## Mesocricetus auratus Wasl, Neural Wiskott-Aldrich syndrome protein

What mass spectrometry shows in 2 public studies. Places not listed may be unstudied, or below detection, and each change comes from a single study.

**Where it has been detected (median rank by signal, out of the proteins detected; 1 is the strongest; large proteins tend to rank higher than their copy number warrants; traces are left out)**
BHK-21 cells — no. 1900 of 7000 (1 study)
inferior colliculus — no. 2100 of 5000 (1 study)

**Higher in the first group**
4 °C cold exposure vs 37 °C [hamster BHK-21 fibroblast cells]: 1.4-fold (n=4)